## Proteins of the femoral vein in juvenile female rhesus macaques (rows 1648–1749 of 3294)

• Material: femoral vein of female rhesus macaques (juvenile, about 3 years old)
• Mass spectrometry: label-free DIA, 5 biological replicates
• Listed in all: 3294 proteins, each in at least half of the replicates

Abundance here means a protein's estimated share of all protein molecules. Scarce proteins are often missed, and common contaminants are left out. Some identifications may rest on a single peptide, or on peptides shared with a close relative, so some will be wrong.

{"rank": 1648, "gene_or_accession": "PTK2", "accession": "A0A1D5Q106", "description": "Focal adhesion kinase 1", "abundance (ppm)": 6.5, "found_in": "5/5"}
{"rank": 1649, "gene_or_accession": "TNS2", "accession": "A0A1D5QKQ8", "description": "Tensin-2", "abundance (ppm)": 6.5, "found_in": "5/5"}
{"rank": 1650, "gene_or_accession": "ASL", "accession": "A0A1D5Q428", "description": "Argininosuccinate lyase", "abundance (ppm)": 6.4, "found_in": "5/5"}
{"rank": 1651, "gene_or_accession": "DOCK11", "accession": "F7D203", "description": "Dedicator of cytokinesis 11", "abundance (ppm)": 6.4, "found_in": "5/5"}
{"rank": 1652, "gene_or_accession": "A0A1D5RC72", "accession": "A0A1D5RC72", "description": "", "abundance (ppm)": 6.4, "found_in": "5/5"}
{"rank": 1653, "gene_or_accession": "EGK_12465", "accession": "G7NPK3", "description": "Periplakin", "abundance (ppm)": 6.4, "found_in": "5/5"}
{"rank": 1654, "gene_or_accession": "HYOU1", "accession": "A0A1D5QH14", "description": "Hypoxia up-regulated protein 1", "abundance (ppm)": 6.4, "found_in": "5/5"}
{"rank": 1655, "gene_or_accession": "A0A1D5QDY1", "accession": "A0A1D5QDY1", "description": "", "abundance (ppm)": 6.4, "found_in": "5/5"}
{"rank": 1656, "gene_or_accession": "PURB", "accession": "I2CY42", "description": "Purine rich element binding protein B", "abundance (ppm)": 6.4, "found_in": "5/5"}
{"rank": 1657, "gene_or_accession": "IGFBP6", "accession": "G7N736", "description": "Insulin-like growth factor-binding protein 6", "abundance (ppm)": 6.4, "found_in": "5/5"}
{"rank": 1658, "gene_or_accession": "EGK_18824", "accession": "G7N0U3", "description": "Glutathione reductase", "abundance (ppm)": 6.4, "found_in": "5/5"}
{"rank": 1659, "gene_or_accession": "F6QDA6", "accession": "F6QDA6", "description": "", "abundance (ppm)": 6.4, "found_in": "5/5"}
{"rank": 1660, "gene_or_accession": "EGK_17166", "accession": "G7MU17", "description": "Clathrin light chain", "abundance (ppm)": 6.4, "found_in": "5/5"}
{"rank": 1661, "gene_or_accession": "A0A1D5QUA3", "accession": "A0A1D5QUA3", "description": "", "abundance (ppm)": 6.4, "found_in": "5/5"}
{"rank": 1662, "gene_or_accession": "MRPS36", "accession": "H9YXX5", "description": "28S ribosomal protein S36, mitochondrial", "abundance (ppm)": 6.4, "found_in": "5/5"}
{"rank": 1663, "gene_or_accession": "A0A1D5REF1", "accession": "A0A1D5REF1", "description": "", "abundance (ppm)": 6.4, "found_in": "5/5"}
{"rank": 1664, "gene_or_accession": "FERRY3", "accession": "F6WBF0", "description": "FERRY endosomal RAB5 effector complex subunit 3", "abundance (ppm)": 6.4, "found_in": "4/5"}
{"rank": 1665, "gene_or_accession": "XPNPEP1", "accession": "F7DGY1", "description": "X-prolyl aminopeptidase 1", "abundance (ppm)": 6.4, "found_in": "5/5"}
{"rank": 1666, "gene_or_accession": "AARS1", "accession": "A0A1D5QQI4", "description": "Alanine--tRNA ligase", "abundance (ppm)": 6.4, "found_in": "5/5"}
{"rank": 1667, "gene_or_accession": "DERA", "accession": "F6XLA4", "description": "Deoxyribose-phosphate aldolase", "abundance (ppm)": 6.4, "found_in": "5/5"}
{"rank": 1668, "gene_or_accession": "EGK_02501", "accession": "G7N521", "description": "Alpha-1-syntrophin", "abundance (ppm)": 6.4, "found_in": "5/5"}
{"rank": 1669, "gene_or_accession": "NUDT5", "accession": "A0A1D5Q9Q5", "description": "ADP-sugar pyrophosphatase", "abundance (ppm)": 6.3, "found_in": "5/5"}
{"rank": 1670, "gene_or_accession": "A0A1D5Q7D1", "accession": "A0A1D5Q7D1", "description": "", "abundance (ppm)": 6.3, "found_in": "5/5"}
{"rank": 1671, "gene_or_accession": "A0A1D5QBC4", "accession": "A0A1D5QBC4", "description": "RNA-binding protein 3", "abundance (ppm)": 6.3, "found_in": "4/5"}
{"rank": 1672, "gene_or_accession": "CC2D1A", "accession": "F7HU03", "description": "Coiled-coil and C2 domain-containing protein 1A", "abundance (ppm)": 6.3, "found_in": "4/5"}
{"rank": 1673, "gene_or_accession": "GPD1L", "accession": "H9ET42", "description": "Glycerol-3-phosphate dehydrogenase [NAD(+)]", "abundance (ppm)": 6.3, "found_in": "5/5"}
{"rank": 1674, "gene_or_accession": "A0A1D5Q193", "accession": "A0A1D5Q193", "description": "", "abundance (ppm)": 6.3, "found_in": "5/5"}
{"rank": 1675, "gene_or_accession": "PAICS", "accession": "F7GPV6", "description": "Bifunctional phosphoribosylaminoimidazole carboxylase/phosphoribosylaminoimidazole succinocarboxamide synthetase", "abundance (ppm)": 6.3, "found_in": "5/5"}
{"rank": 1676, "gene_or_accession": "LOC705696", "accession": "G7NQG9", "description": "Eukaryotic translation initiation factor 3 subunit C", "abundance (ppm)": 6.3, "found_in": "5/5"}
{"rank": 1677, "gene_or_accession": "FAM98A", "accession": "F7BNZ9", "description": "Family with sequence similarity 98 member A", "abundance (ppm)": 6.3, "found_in": "5/5"}
{"rank": 1678, "gene_or_accession": "VPS24", "accession": "H9FVP5", "description": "Charged multivesicular body protein 3 isoform 1", "abundance (ppm)": 6.3, "found_in": "5/5"}
{"rank": 1679, "gene_or_accession": "SMAP1", "accession": "F6TGS4", "description": "Succinate dehydrogenase complex assembly factor 4", "abundance (ppm)": 6.3, "found_in": "5/5"}
{"rank": 1680, "gene_or_accession": "A0A1D5QAK7", "accession": "A0A1D5QAK7", "description": "", "abundance (ppm)": 6.3, "found_in": "5/5"}
{"rank": 1681, "gene_or_accession": "NUDT3", "accession": "F6TQP3", "description": "Small ribosomal subunit protein eS10", "abundance (ppm)": 6.3, "found_in": "5/5"}
{"rank": 1682, "gene_or_accession": "EGK_10893", "accession": "G7NLP2", "description": "Reticulocalbin-3", "abundance (ppm)": 6.3, "found_in": "5/5"}
{"rank": 1683, "gene_or_accession": "CAND2", "accession": "I0FQ56", "description": "Cullin-associated NEDD8-dissociated protein 2 isoform 1", "abundance (ppm)": 6.2, "found_in": "5/5"}
{"rank": 1684, "gene_or_accession": "ATG3", "accession": "F7D7B0", "description": "Ubiquitin-like-conjugating enzyme ATG3", "abundance (ppm)": 6.2, "found_in": "5/5"}
{"rank": 1685, "gene_or_accession": "A0A1D5R907", "accession": "A0A1D5R907", "description": "", "abundance (ppm)": 6.2, "found_in": "5/5"}
{"rank": 1686, "gene_or_accession": "DPM1", "accession": "A0A1D5QB19", "description": "Dolichol-phosphate mannosyltransferase subunit 1", "abundance (ppm)": 6.2, "found_in": "5/5"}
{"rank": 1687, "gene_or_accession": "FDPS", "accession": "F7FI27", "description": "Farnesyl pyrophosphate synthase", "abundance (ppm)": 6.2, "found_in": "5/5"}
{"rank": 1688, "gene_or_accession": "A0A1D5QPV5", "accession": "A0A1D5QPV5", "description": "", "abundance (ppm)": 6.2, "found_in": "3/5"}
{"rank": 1689, "gene_or_accession": "RBBP9", "accession": "A0A1D5QWQ3", "description": "Serine hydrolase RBBP9", "abundance (ppm)": 6.2, "found_in": "3/5"}
{"rank": 1690, "gene_or_accession": "NDUFA13", "accession": "H9FH43", "description": "NADH dehydrogenase [ubiquinone] 1 alpha subcomplex subunit 13", "abundance (ppm)": 6.2, "found_in": "5/5"}
{"rank": 1691, "gene_or_accession": "YAP1", "accession": "F7FER5", "description": "Transcriptional coactivator YAP1", "abundance (ppm)": 6.2, "found_in": "3/5"}
{"rank": 1692, "gene_or_accession": "FUBP1", "accession": "A0A1D5QJC0", "description": "Far upstream element-binding protein 1", "abundance (ppm)": 6.2, "found_in": "5/5"}
{"rank": 1693, "gene_or_accession": "LHPP", "accession": "A0A1D5Q580", "description": "Phospholysine phosphohistidine inorganic pyrophosphate phosphatase", "abundance (ppm)": 6.2, "found_in": "5/5"}
{"rank": 1694, "gene_or_accession": "CRKL", "accession": "F6VK11", "description": "Crk-like protein", "abundance (ppm)": 6.2, "found_in": "5/5"}
{"rank": 1695, "gene_or_accession": "CD36", "accession": "Q6J512", "description": "Platelet glycoprotein 4", "abundance (ppm)": 6.2, "found_in": "5/5"}
{"rank": 1696, "gene_or_accession": "RAB4A", "accession": "A0A1D5QP18", "description": "Ras-related protein Rab-4", "abundance (ppm)": 6.2, "found_in": "5/5"}
{"rank": 1697, "gene_or_accession": "A0A1D5QJB5", "accession": "A0A1D5QJB5", "description": "", "abundance (ppm)": 6.2, "found_in": "5/5"}
{"rank": 1698, "gene_or_accession": "ADSS2", "accession": "F7HTL0", "description": "Adenylosuccinate synthetase isozyme 2", "abundance (ppm)": 6.2, "found_in": "4/5"}
{"rank": 1699, "gene_or_accession": "SERPINA6", "accession": "F7F6V9", "description": "Corticosteroid-binding globulin", "abundance (ppm)": 6.1, "found_in": "5/5"}
{"rank": 1700, "gene_or_accession": "LSP1", "accession": "A0A1D5QLA7", "description": "Lymphocyte specific protein 1", "abundance (ppm)": 6.1, "found_in": "5/5"}
{"rank": 1701, "gene_or_accession": "FBLIM1", "accession": "F7FNP3", "description": "Filamin-binding LIM protein 1", "abundance (ppm)": 6.1, "found_in": "5/5"}
{"rank": 1702, "gene_or_accession": "SNX2", "accession": "F7CPF6", "description": "Sorting nexin-2", "abundance (ppm)": 6.1, "found_in": "5/5"}
{"rank": 1703, "gene_or_accession": "RHOG", "accession": "F6ZFI9", "description": "Rho-related GTP-binding protein RhoG", "abundance (ppm)": 6.1, "found_in": "5/5"}
{"rank": 1704, "gene_or_accession": "A0A1D5QUX5", "accession": "A0A1D5QUX5", "description": "", "abundance (ppm)": 6.1, "found_in": "5/5"}
{"rank": 1705, "gene_or_accession": "VPS13C", "accession": "F7D6M1", "description": "Vacuolar protein sorting 13 homolog C", "abundance (ppm)": 6.1, "found_in": "5/5"}
{"rank": 1706, "gene_or_accession": "A0A1D5R3E6", "accession": "A0A1D5R3E6", "description": "", "abundance (ppm)": 6.1, "found_in": "5/5"}
{"rank": 1707, "gene_or_accession": "F6WJ86", "accession": "F6WJ86", "description": "", "abundance (ppm)": 6.1, "found_in": "5/5"}
{"rank": 1708, "gene_or_accession": "GNG10", "accession": "A0A1D5RGW5", "description": "Guanine nucleotide-binding protein subunit gamma", "abundance (ppm)": 6.1, "found_in": "5/5"}
{"rank": 1709, "gene_or_accession": "F6UHS5", "accession": "F6UHS5", "description": "", "abundance (ppm)": 6.1, "found_in": "4/5"}
{"rank": 1710, "gene_or_accession": "FAM114A1", "accession": "F7GKZ3", "description": "Family with sequence similarity 114 member A1", "abundance (ppm)": 6.1, "found_in": "5/5"}
{"rank": 1711, "gene_or_accession": "CHP1", "accession": "A0A1D5R6I4", "description": "Calcineurin like EF-hand protein 1", "abundance (ppm)": 6.1, "found_in": "5/5"}
{"rank": 1712, "gene_or_accession": "ALDH16A1", "accession": "G7NLN8", "description": "Aldehyde dehydrogenase family 16 member A1", "abundance (ppm)": 6.1, "found_in": "5/5"}
{"rank": 1713, "gene_or_accession": "A0A1D5RKZ4", "accession": "A0A1D5RKZ4", "description": "", "abundance (ppm)": 6.1, "found_in": "5/5"}
{"rank": 1714, "gene_or_accession": "BAG3", "accession": "F6R2V4", "description": "BAG family molecular chaperone regulator 3", "abundance (ppm)": 6.1, "found_in": "5/5"}
{"rank": 1715, "gene_or_accession": "A0A1D5QB22", "accession": "A0A1D5QB22", "description": "", "abundance (ppm)": 6.1, "found_in": "5/5"}
{"rank": 1716, "gene_or_accession": "F7C5U8", "accession": "F7C5U8", "description": "", "abundance (ppm)": 6, "found_in": "5/5"}
{"rank": 1717, "gene_or_accession": "MAP3K20", "accession": "F7FLS9", "description": "Mitogen-activated protein kinase kinase kinase 20", "abundance (ppm)": 6, "found_in": "5/5"}
{"rank": 1718, "gene_or_accession": "SLC43A1", "accession": "F7GD02", "description": "Solute carrier family 43 member 1", "abundance (ppm)": 6, "found_in": "5/5"}
{"rank": 1719, "gene_or_accession": "UGDH", "accession": "A0A1D5Q620", "description": "UDP-glucose 6-dehydrogenase", "abundance (ppm)": 6, "found_in": "5/5"}
{"rank": 1720, "gene_or_accession": "UROD", "accession": "G7MGP2", "description": "Uroporphyrinogen decarboxylase", "abundance (ppm)": 6, "found_in": "5/5"}
{"rank": 1721, "gene_or_accession": "VARS1", "accession": "G7MRK4", "description": "Valine--tRNA ligase", "abundance (ppm)": 6, "found_in": "5/5"}
{"rank": 1722, "gene_or_accession": "GPLD1", "accession": "F7H5Q6", "description": "Phosphatidylinositol-glycan-specific phospholipase D", "abundance (ppm)": 6, "found_in": "5/5"}
{"rank": 1723, "gene_or_accession": "WASF2", "accession": "F7E520", "description": "Wiskott-Aldrich syndrome protein family member", "abundance (ppm)": 6, "found_in": "5/5"}
{"rank": 1724, "gene_or_accession": "A0A1D5R9F9", "accession": "A0A1D5R9F9", "description": "", "abundance (ppm)": 6, "found_in": "5/5"}
{"rank": 1725, "gene_or_accession": "APPL1", "accession": "A0A1D5QC91", "description": "DCC-interacting protein 13-alpha", "abundance (ppm)": 6, "found_in": "5/5"}
{"rank": 1726, "gene_or_accession": "MYL1", "accession": "G7N8T7", "description": "Myosin light chain 1/3, skeletal muscle isoform", "abundance (ppm)": 6, "found_in": "5/5"}
{"rank": 1727, "gene_or_accession": "EPHX1", "accession": "F6XTA5", "description": "Epoxide hydrolase", "abundance (ppm)": 6, "found_in": "5/5"}
{"rank": 1728, "gene_or_accession": "EGK_14797", "accession": "G7MRR3", "description": "Man1/Src1-like C-terminal domain-containing protein", "abundance (ppm)": 6, "found_in": "5/5"}
{"rank": 1729, "gene_or_accession": "LRRFIP2", "accession": "A0A1D5R5D4", "description": "Leucine-rich repeat flightless-interacting protein 2", "abundance (ppm)": 6, "found_in": "5/5"}
{"rank": 1730, "gene_or_accession": "ADD2", "accession": "F7CGX1", "description": "Adducin 2", "abundance (ppm)": 6, "found_in": "4/5"}
{"rank": 1731, "gene_or_accession": "FARP1", "accession": "G7NJI7", "description": "FERM, ARHGEF and pleckstrin domain-containing protein 1", "abundance (ppm)": 5.9, "found_in": "5/5"}
{"rank": 1732, "gene_or_accession": "NME3", "accession": "H9ELS8", "description": "Nucleoside diphosphate kinase", "abundance (ppm)": 5.9, "found_in": "5/5"}
{"rank": 1733, "gene_or_accession": "RBM8A", "accession": "F7GPQ9", "description": "RNA-binding protein 8A", "abundance (ppm)": 5.9, "found_in": "5/5"}
{"rank": 1734, "gene_or_accession": "LEMD2", "accession": "F7E2J4", "description": "LEM domain-containing protein 2", "abundance (ppm)": 5.9, "found_in": "5/5"}
{"rank": 1735, "gene_or_accession": "IFI16", "accession": "F7HER7", "description": "Interferon gamma inducible protein 16", "abundance (ppm)": 5.9, "found_in": "5/5"}
{"rank": 1736, "gene_or_accession": "NFIB", "accession": "F6PST0", "description": "Nuclear factor 1", "abundance (ppm)": 5.9, "found_in": "4/5"}
{"rank": 1737, "gene_or_accession": "A0A1D5Q3A9", "accession": "A0A1D5Q3A9", "description": "", "abundance (ppm)": 5.9, "found_in": "5/5"}
{"rank": 1738, "gene_or_accession": "TRIP10", "accession": "F7E5U8", "description": "Thyroid hormone receptor interactor 10", "abundance (ppm)": 5.9, "found_in": "5/5"}
{"rank": 1739, "gene_or_accession": "UBE2D1", "accession": "A0A1D5R5P7", "description": "CDGSH iron-sulfur domain-containing protein 1", "abundance (ppm)": 5.9, "found_in": "5/5"}
{"rank": 1740, "gene_or_accession": "A0A1D5Q3W5", "accession": "A0A1D5Q3W5", "description": "", "abundance (ppm)": 5.9, "found_in": "5/5"}
{"rank": 1741, "gene_or_accession": "G7MTQ3", "accession": "G7MTQ3", "description": "", "abundance (ppm)": 5.9, "found_in": "5/5"}
{"rank": 1742, "gene_or_accession": "A0A1D5RBN3", "accession": "A0A1D5RBN3", "description": "", "abundance (ppm)": 5.9, "found_in": "5/5"}
{"rank": 1743, "gene_or_accession": "AGFG1", "accession": "A0A1D5Q2I2", "description": "Arf-GAP domain and FG repeat-containing protein 1", "abundance (ppm)": 5.9, "found_in": "4/5"}
{"rank": 1744, "gene_or_accession": "LZIC", "accession": "G7MGT6", "description": "Protein LZIC", "abundance (ppm)": 5.9, "found_in": "5/5"}
{"rank": 1745, "gene_or_accession": "MCU", "accession": "A0A1D5QDI3", "description": "Calcium uniporter protein", "abundance (ppm)": 5.9, "found_in": "5/5"}
{"rank": 1746, "gene_or_accession": "PTGS1", "accession": "A0A1D5Q8P3", "description": "Prostaglandin G/H synthase 1", "abundance (ppm)": 5.9, "found_in": "5/5"}
{"rank": 1747, "gene_or_accession": "A0A1D5QXN2", "accession": "A0A1D5QXN2", "description": "", "abundance (ppm)": 5.9, "found_in": "5/5"}
{"rank": 1748, "gene_or_accession": "EGK_16889", "accession": "G7MUF3", "description": "Myotilin", "abundance (ppm)": 5.9, "found_in": "5/5"}
{"rank": 1749, "gene_or_accession": "HGS", "accession": "A0A1D5QWJ6", "description": "Hepatocyte growth factor-regulated tyrosine kinase substrate", "abundance (ppm)": 5.9, "found_in": "5/5"}